## Drosophila melanogaster RPA3 (GEO08380p1)

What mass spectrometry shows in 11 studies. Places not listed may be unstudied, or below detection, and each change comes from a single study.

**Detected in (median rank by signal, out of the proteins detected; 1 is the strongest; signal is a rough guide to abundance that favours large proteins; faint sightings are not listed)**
- S2 cells (Drosophila melanogaster with Cricket paralysis virus) — rank 480 of 1400 (1 study)
- S2 cells — rank 500 of 1400 (1 study)
- embryo — rank 550 of 1600 (1 study)
- testis — rank 1600 of 5700 (1 study)
- S2R+ cells — rank 1400 of 4200 (1 study)
- prepupa — rank 3000 of 6900 (1 study)

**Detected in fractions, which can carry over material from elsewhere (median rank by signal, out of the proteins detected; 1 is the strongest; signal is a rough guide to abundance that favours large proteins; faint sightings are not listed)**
- L2-4 cells, chromatin — rank 140 of 3400 (1 study)
- L2-4 cells, cytoplasm — rank 300 of 3300 (1 study)
- L2-4 cells, soluble nuclear extract — rank 380 of 3800 (1 study)
- L2-4 cells, membranes — rank 440 of 3900 (1 study)
- Kc167 cells, nucleus — rank 810 of 3600 (1 study)

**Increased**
- POLγ exonuclease-deficient mtDNA mutator vs tamas wild-type control, in whole third instar Drosophila melanogaster larvae: 1.7x (n=4)

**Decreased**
- additional heterozygous Xrp1 M2-73 mutation vs RpS3 heterozygous mutant alone, in wing imaginal discs of third-instar larvae of Drosophila melanogaster: 1.8x (n=3)

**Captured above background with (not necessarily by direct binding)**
- cytosolic V5-TurboID vs lacZ without TurboID, in NeutrAvidin pull-downs of biotinylated proteins from fat body of Drosophila melanogaster larvae 6 h after wing imaginal disc ablation: quantified only in cytosolic V5-TurboID (n=3)
- H2A.Z-FlagHA pull-down vs control pull-down, in anti-FLAG pull-downs from Drosophila melanogaster ovaries: quantified only in H2A.Z bait (n=3)